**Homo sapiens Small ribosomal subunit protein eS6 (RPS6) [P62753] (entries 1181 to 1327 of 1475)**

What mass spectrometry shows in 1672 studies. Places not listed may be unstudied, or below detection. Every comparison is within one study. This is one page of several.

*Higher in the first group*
* human Calu-3 cells; SARS-CoV-2 infection (24 h) vs mock: 1.3x (n=3)
* esophageal biopsies from humans; Barrett's esophagus vs normal esophagus: 4x (n=5)
* patient-derived GNS166 glioma stem cells cultured as adherent neural stem cell cultures; 5 µM FRB44 vs untreated: 1.6x (n=4)
* human HCCLM3 hepatocellular carcinoma cells; TGFB1 (10 ng/mL, 48 h) vs untreated: 1.5x (n=3)
* human HCT116 colorectal cancer cells; CSC-enriched spheroids in serum-free 3D culture vs adherent parental cells in serum-containing medium: 2.1x (n=3)
* human HEK293T cells; MG132 vs DMSO in cysteine-free medium: 1.6x (n=4)
* immature hepatocytes (day 16 of differentiation) derived from human embryonic stem cells; HNF4A DNA-binding domain deletion vs wild type, at day 16: 2.1x (n=4)
* human HT-29 colorectal adenocarcinoma cells; 25 µM mitragynine (24 h) vs DMSO vehicle: 1.8x (n=5)
* human HT-29 colorectal adenocarcinoma cells; 50 µM mitragynine (24 h) vs DMSO vehicle: 2.1x (n=5)
* human Huh7 hepatoma cells; MERS-CoV infection (24 h) vs mock: 1.5x (n=3)
* human Huh7.5 hepatoma cells transduced with lentivirus; Zika virus infection vs mock, in empty-vector control cells: 2.4x (n=4)
* human Huh7.5 hepatoma cells transduced with lentivirus; dengue virus 2 infection vs mock, in empty-vector control cells: 1.9x (n=5)
* infrarenal abdominal aorta tissue from human adults; aneurysm tissue without thrombus vs control aorta: 3x (n=5)
* small extracellular vesicles from the supernatant of human iPSC-derived astrocytes; JC polyomavirus infection (day 14) vs mock infection: 2.2x (n=4)
* small extracellular vesicles from the supernatant of human iPSC-derived astrocytes; JC polyomavirus infection (day 21) vs mock infection: 2.7x (n=4)
* small extracellular vesicles from the supernatant of human iPSC-derived astrocytes; JC polyomavirus infection (day 28) vs mock infection: 2.4x (n=4)
* human K029A melanoma cells; chronic BRAF-inhibitor resistant vs parental, both DMSO-treated: 1.4x (n=3)
* formalin-fixed paraffin-embedded kidney explant tissue from humans; diabetic kidney disease vs non-diseased kidney: 1.6x (n=5)
* RIPA-insoluble protein fraction of human liver tissue; severe alcohol-related hepatitis vs healthy liver: 2.4x (n=11)
* RIPA-insoluble protein fraction of human liver tissue; severe alcohol-related hepatitis vs alcohol-related cirrhosis: 1.9x (n=11)
* membrane proteins from human lung adenocarcinoma cell lines; CL1-5 cell line vs CL1-0 cell line: 1.6x (n=3)
* laser-microdissected cells from FFPE lymph node tissue of a patient with composite lymphoma; classical Hodgkin lymphoma cells vs small lymphocytic lymphoma cells: 2.9x (n=4, technical repeats)
* IL-2 expanded human MAIT cells isolated from blood and cultured; stimulation (anti-CD3/CD28, IL-12, IL-18, 18 h) vs IL-2 only: 1.6x (n=4)
* human induced pluripotent stem cell-derived retinal pigment epithelium monolayers; 48 h after enzymatic dissociation vs undissociated monolayer: 1.3x (n=3)
* human RPE1 cells arrested in G1 with palbociclib; enlarged cells vs contact-inhibited cells, both in palbociclib for 6 days: 1.3x (n=3)
* skin biopsies of human volunteers and psoriasis patients; psoriatic lesional skin vs healthy skin: 1.8x (n=5)
* human THP-1 cells; Semliki Forest virus infection vs mock: 1.9x (n=4)

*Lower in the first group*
* extracellular vesicles isolated from human amniotic fluid; term vs second trimester gestation: 1.8x (n=6)
* sorted CD14++CD16- classical blood monocytes of adults; ARDS vs healthy control: 2x (n=4)
* brain organoids derived from human induced pluripotent stem cells; prototypic OROV BeAn infection vs mock: 1.9x (n=3)
* chronically stimulated human primary CD8+ T cells expanded in culture; TWS119 (7 µmol/L) vs DMSO: 3x (n=3)
* human cerebral organoids derived from stem cells; day 43 vs day 0 of differentiation: 1.4x (n=4)
* human cerebral organoids derived from stem cells; day 70 vs day 0 of differentiation: 1.6x (n=4)
* human cerebral organoids derived from stem cells; day 120 vs day 0 of differentiation: 1.5x (n=4)
* cortical neurons differentiated from human induced pluripotent stem cells vs neural progenitor cells differentiated from human induced pluripotent stem cells; neurons vs neural progenitor cells: 1.6x (n=6)
* 10-week cortical organoids differentiated from human induced pluripotent stem cells vs human induced pluripotent stem cells (UCLiOO017-A-1 line); cortical organoids (IDMA medium) vs undifferentiated iPSCs: 1.5x (n=3)
* cultured human cells; FBL knockdown vs scrambled control, 96 h: 1.5x (n=3)
* cultured human cells; STM METTL3 inhibitor vs DMSO: 1.5x (n=4)
* human neocortex-derived neuroepithelial stem cell cultures; 30 days of differentiation vs undifferentiated stem cells: 1.7x (n=3)
* human neocortex-derived neuroepithelial stem cell cultures; 60 days of differentiation vs undifferentiated stem cells: 1.7x (n=3)
* human neocortex-derived neuroepithelial stem cell cultures; 90 days of differentiation vs undifferentiated stem cells: 2x (n=3)
* human neocortex-derived neuroepithelial stem cell cultures; 120 days of differentiation vs undifferentiated stem cells: 1.5x (n=2)
* conditioned medium of human DiFi colorectal cancer cells; 3D bioreactor vs 2D plate culture, exomeres: quantified only in Exomere 2D (n=3)
* embryoid bodies differentiated from human H9 embryonic stem cells vs human H9 embryonic stem cells; embryoid body differentiation vs undifferentiated stem cells: 1.3x (n=3)
* embryoid bodies differentiated from human HS980 embryonic stem cells vs human HS980 embryonic stem cells; embryoid body differentiation vs undifferentiated stem cells: 1.4x (n=3)
* microdissected parenchymal regions of pancreas from pancreatic ductal adenocarcinoma patients; neoplastic parenchyma vs histologically healthy acinar parenchyma: 2.3x (n=9)
* crude chromatin fraction of human HEK293 cells; heat shock vs control: 1.7x (n=3)
* human HEK293T cells; chronic heat stress 39 °C for 4 days vs 37 °C, Hsp90α knockout: 1.7x (n=3)
* human HEK293T cells; chronic heat stress 39 °C for 4 days vs 37 °C, Hsp90β knockout: 1.5x (n=3)
* human induced pluripotent stem cells undergoing hepatogenic differentiation; day 12 of hepatogenic differentiation vs day 0 undifferentiated: 2x (n=4)
* human induced pluripotent stem cells undergoing hepatogenic differentiation; day 12 of HC3X differentiation vs day 0 undifferentiated: 2.2x (n=4)
* human induced pluripotent stem cells undergoing hepatogenic differentiation; day 20 of HC3X differentiation vs day 0 undifferentiated: 2.7x (n=4)
* hepatic progenitor cells (day 9 of differentiation) derived from human embryonic stem cells; HNF4A DNA-binding domain deletion vs wild type, at day 9: 1.6x (n=4)
* human HMC3 microglial cells; Torin2 (24 h) vs DMSO: 1.5x (n=3)
* polysomes isolated from human Huh7 cells; poliovirus (3 h) vs mock: 1.8x (n=3)
* polysomes isolated from human Huh7 cells; poliovirus (4 h) vs mock: 1.7x (n=3)
* induced hepatocytes differentiated from human iPSCs in culture vs human induced pluripotent stem cells; induced hepatocytes vs iPSCs, both control: 1.6x (n=5)
* human hiPSC-derived Ngn2-induced neurons vs human hiPSCs; Ngn2-induced neurons (18 days) vs hiPSCs: 2.7x (n=2)
* H9 human embryonic stem cells differentiating into induced neurons by NGN2 induction; day 8 vs day 0 of neuronal differentiation: 1.7x (n=2)
* H9 human embryonic stem cells differentiating into induced neurons by NGN2 induction; day 10 vs day 0 of neuronal differentiation: 2x (n=2)
* H9 human embryonic stem cells differentiating into induced neurons by NGN2 induction; day 12 vs day 0 of neuronal differentiation: 1.5x (n=2)
* human iPSC-derived NGN2-induced glial-free excitatory neurons (igNeurons) differentiated from iPSCs; 9 days of differentiation vs undifferentiated iPSCs: 4x (n=3)
* human iPSC-derived NGN2-induced glial-free excitatory neurons (igNeurons) differentiated from iPSCs; day 40 neurons vs undifferentiated iPSCs: 6.3x (n=3)
* human iPSC-derived cells carrying doxycycline-inducible NGN2, cultured feeder-free; day 7 of neuronal induction vs undifferentiated iPSCs: 2.1x (n=3)
* human iPSC-derived cells carrying doxycycline-inducible NGN2, cultured feeder-free; day 14 of neuronal induction vs undifferentiated iPSCs: 2x (n=3)
* human iPSC-derived cardiomyocytes; day 60 vs day 5 of maturation, cTnC D65A mutant: 5.9x (n=3)
* human induced pluripotent stem cells differentiated into keratinocytes in culture; day 17 of differentiation vs day 0: 1.9x (n=5)
* human KOLF2.1J iPSCs differentiated into neurons in culture; day 7 of neuronal differentiation vs undifferentiated iPSCs: 2.2x (n=5)
* human KOLF2.1J iPSCs differentiated into neurons in culture; day 10 of neuronal differentiation vs undifferentiated iPSCs: 2.2x (n=5)
* human KOLF2.1J iPSCs differentiated into neurons in culture; day 14 of neuronal differentiation vs undifferentiated iPSCs: 2.5x (n=5)
* human KOLF2.1J iPSCs differentiated into neurons in culture; day 21 of neuronal differentiation vs undifferentiated iPSCs: 2.6x (n=5)
* human KOLF2.1J iPSCs differentiated into neurons in culture; day 28 of neuronal differentiation vs undifferentiated iPSCs: 2.8x (n=5)
* human NGN3-inducible iPSC-derived neurons (NGN3m line) differentiated in culture; day 5 vs day 0 of doxycycline-induced NGN3 differentiation: 2.2x (n=3)
* human NGN3-inducible iPSC-derived neurons (NGN3m line) differentiated in culture; day 5 vs day 3 of doxycycline-induced NGN3 differentiation: 1.5x (n=3)
* human Ff-I01 iPSCs differentiated into hepatocyte-like cells in 2D culture; day 13 of differentiation vs day 0 iPSCs: 1.4x (n=3)
* human Ff-I01 iPSCs differentiated into hepatocyte-like cells in 2D culture; day 17 of differentiation vs day 0 iPSCs: 1.6x (n=2)
* human jejunal enteroids derived from adult stem cells; apical-out suspension culture vs Matrigel culture, both in differentiation medium for 6 days: 1.5x (n=4)
* human LUHMES cells differentiated towards neurons in culture; day 15 of differentiation vs day 0, wild type: 2x (n=3)
* human MDA-MB-231 breast cancer cells; palbociclib (7 days) vs DMSO, in serum-containing medium: 1.6x (n=2)
* serum-free culture medium of human MDA-MB-231 breast cancer cells; palbociclib (7 days) vs DMSO: 1.4x (n=3)
* extracellular vesicles secreted by human MOLM-14 acute myeloid leukemia cells; 100 nM crenolanib vs DMSO control: 2.2x (n=3)
* extracellular vesicles secreted by human MOLM-14 acute myeloid leukemia cells; 10 nM crenolanib plus 50 nM HPI-1 vs DMSO control: 2.2x (n=3)
* neural progenitor cells differentiated from human induced pluripotent stem cells vs human induced pluripotent stem cells; neural progenitor cells vs pluripotent stem cells: 1.6x (n=6)
* 3D neural stem cell spheroids derived from human SBAD2 iPSCs by neural induction vs human SBAD2 induced pluripotent stem cells; day 21 neural stem cells vs day 0 iPSCs: 2.1x (n=5)
* formalin-fixed paraffin-embedded pancreas tissue from people; pancreatoblastoma vs normal: 1.5x (n=9)
* formalin-fixed paraffin-embedded pancreas tissue from people; pancreatic ductal adenocarcinoma vs normal: 3.3x (n=9)
* human PaTu-8902 pancreatic cancer cells; 5 uM brequinar (24 h) vs DMSO: 1.4x (n=3)
* human PaTu-8902 pancreatic cancer cells; 500 nM brequinar (7 days) vs DMSO: 1.6x (n=3)
* human PaTu-8902 pancreatic cancer cells; 5 uM brequinar (7 days) vs DMSO: 2.6x (n=3)
* human PaTu-8988T pancreatic cancer cells; 5 uM brequinar (24 h) vs DMSO: 1.5x (n=3)
* human ReNcell neural stem cells differentiated into neurons; day 8 vs day 0 of neuronal induction, 2D culture: 1.3x (n=2)
* human ReNcell neural stem cells differentiated into neurons; day 18 vs day 0 of neuronal induction, 2D culture: 1.3x (n=2)
* human SH-SY5Y neuroblastoma cells; differentiated vs undifferentiated, wild type: 1.7x (n=3)
* human SH-SY5Y neuroblastoma cells; retinoic acid in 10% FBS for 6 days vs undifferentiated: 1.7x (n=3)
* human SH-SY5Y neuroblastoma cells; retinoic acid then retinoic acid plus TPA in 10% FBS for 6 days vs undifferentiated: 1.8x (n=3)
* human SH-SY5Y neuroblastoma cells; retinoic acid in 3% FBS for 6 days vs undifferentiated: 1.6x (n=3)
* human SH-SY5Y neuroblastoma cells; retinoic acid then retinoic acid plus TPA in 3% FBS for 6 days vs undifferentiated: 1.7x (n=3)
* formalin-fixed paraffin-embedded soft tissue sarcoma tumours from patients; leiomyosarcoma vs undifferentiated pleomorphic sarcoma: 1.5x (n=10)
* sonicate fluid from arthroplasty components removed at revision surgery from people; periprosthetic joint infection vs non-infectious arthroplasty failure: 1.8x (n=24)
* patient-derived SU-DIPGXIII diffuse midline glioma cells; FB23-2 (8 µM, 24 h) vs DMSO: 1.6x (n=3)
* human SW620 colorectal cancer cells; oxaliplatin vs untreated, both with scramble siRNA: 17x (n=3)
* human SW620 colorectal cancer cells; oxaliplatin vs untreated, both with OGT knockdown: 3.5x (n=3)
* in vitro stimulated primary human T cells; chronic vs acute stimulation at day 8: 1.9x (n=3)
* culture supernatant of human THP-1 cells; TNF plus cycloheximide (24 h) vs before treatment: 1.7x (n=4)

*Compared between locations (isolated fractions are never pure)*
* Homo sapiens; primary adipocytes vs stromal vascular fraction: 1.8x lower (n=7)
* extracellular vesicles isolated by density gradient from postmortem brain tissue of individuals with Alzheimer's disease; density fraction 7 (mitochondria-enriched EVs) vs fraction 4 (endo-lysosomal-enriched EVs): 2.2x lower (n=8)
* Homo sapiens cardiac progenitor cells extracellular vesicles; P1 subpopulation vs unfractionated bulk sEVs: 2.3x lower (n=4)
* Homo sapiens cardiac progenitor cells extracellular vesicles; P2 subpopulation vs unfractionated bulk sEVs: 1.5x lower (n=4)
* Homo sapiens cardiac progenitor cells extracellular vesicles; P3 subpopulation vs unfractionated bulk sEVs: 1.8x lower (n=4)
* Homo sapiens CD4+ T cells; nucleus vs cytosol, resting cells: 3.4x lower (n=3)
* Homo sapiens CD4+ T cells; membrane/organelle fraction vs cytosol, resting cells: 2.9x lower (n=3)
* conditioned medium of human DiFi colorectal cancer cells; supermeres vs extracellular vesicle pellet, 2D culture: 6.4x lower (n=3)
* conditioned medium of human DiFi colorectal cancer cells; exomeres vs extracellular vesicle pellet, 3D culture: quantified only in EV pellet 3D (n=3)
* conditioned medium of human DiFi colorectal cancer cells; supermeres vs extracellular vesicle pellet, 3D culture: quantified only in EV pellet 3D (n=3)
* laser-capture microdissected formalin-fixed lung tissue from humans; fibroblastic foci vs IPF alveoli: 2x higher (n=12)
* Homo sapiens; fibroblasts vs iPSCs: 1.5x lower (n=3)
* Homo sapiens; foreskin fibroblasts vs HS980 embryonic stem cells: 1.3x lower (n=3)
* Homo sapiens HEK293F cells; nuclear fraction vs cytoplasmic fraction: 2.3x lower (n=4)
* human HEK293T cells expressing cleavable epitope-tagged REEP5; microsomes vs cell lysate: 3.6x higher (n=3)
* human HEK293T cells expressing cleavable epitope-tagged SEC61b; microsomes vs cell lysate: 6.3x higher (n=3)
* Homo sapiens; HT-29 cells vs iPSCs: 1.5x higher (n=3)
* Homo sapiens; low-density vs normal-density neutrophils, both from G-CSF-treated donors: 4x higher (n=6)
* extracellular vesicles from human MDA-MB-231 breast cancer cells; MoVes vs small EVs: 2.4x lower (n=3)
* serum-free conditioned medium of human MRC5 lung fibroblasts; extracellular vesicle fraction vs soluble factor fraction: 3x higher (n=5)
* human neural stem cells; nucleus vs whole cell input: 2.9x lower (n=4)
* human neural stem cells; nucleus vs cytosol: 3.1x lower (n=4)
* Homo sapiens; islets vs exocrine tissue, non-pregnant: 2.3x lower (n=6)
* Homo sapiens; stroma vs tumor epithelium: 1.7x lower (n=15)
* Homo sapiens; PC3 vs 22RV1 cells, both vehicle controls in full medium: 3.2x higher (n=2)
* Homo sapiens; SCC-25 cells vs HSC-6 cells: 1.6x higher (n=3)
* human SW480 colorectal cancer cells; small extracellular vesicles vs cell lysate: 2.9x lower (n=3)
* human SW480 colorectal cancer cells; large extracellular vesicles vs cell lysate: 2.8x lower (n=3)
* human SW620 colorectal cancer cells; small extracellular vesicles vs cell lysate: 16x lower (n=3)
* human SW620 colorectal cancer cells; large extracellular vesicles vs cell lysate: 5.4x lower (n=3)
* Homo sapiens trophectoderm stem cells; extracellular vesicles vs whole cell lysate: 2.3x lower (n=6)
* Homo sapiens; visceral vs subcutaneous adipose tissue: 1.5x higher (n=32)

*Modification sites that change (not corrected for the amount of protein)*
* K230 acetylation (P62753): human JJN3 multiple myeloma cells; KANSL2 knockout vs wild type: 1.7x higher (n=4)
* K58 ubiquitination (diGly remnant on lysine) (P62753): human SH-SY5Y cells; CCNF knockout vs wild type: 2.1x lower (n=4)
* K79 ubiquitination (diGly remnant on lysine) (P62753): human SH-SY5Y cells; CCNF knockout vs wild type: 1.8x lower (n=4)
* S235 phosphorylation (P62753): human 5637 bladder cancer cells; hypoxia and glucose deprivation vs normoxia and glucose-replete: 34x lower (n=3)
* S235 phosphorylation (P62753): human 59M ovarian cancer cells; CT45 siRNA vs control siRNA, untreated: 1.8x higher (n=4)
* S235 phosphorylation (P62753): human 59M ovarian cancer cells; CT45 siRNA vs control siRNA, carboplatin: 2.1x higher (n=4)
* S235 phosphorylation (P62753): human A549 cells; HBSS starvation (1 h) vs fed DMEM: 6.3x lower (n=6)
* S235 phosphorylation (P62753): human A549-ACE2 cells; SARS-CoV-2 infection (24 h) vs mock: 3.1x higher (n=3)
* S235 phosphorylation (P62753): human BE(2)-C MYCN-amplified neuroblastoma cells; MitoQ vs untreated: 3.1x lower (n=3)
* S235 phosphorylation (P62753): human BE(2)-C MYCN-amplified neuroblastoma cells; DPI vs untreated: 3.9x lower (n=3)
* S235 phosphorylation (P62753): human BL-2 Burkitt lymphoma cells; rapamycin vs DMSO, both with anti-IgM: 5.7x lower (n=2)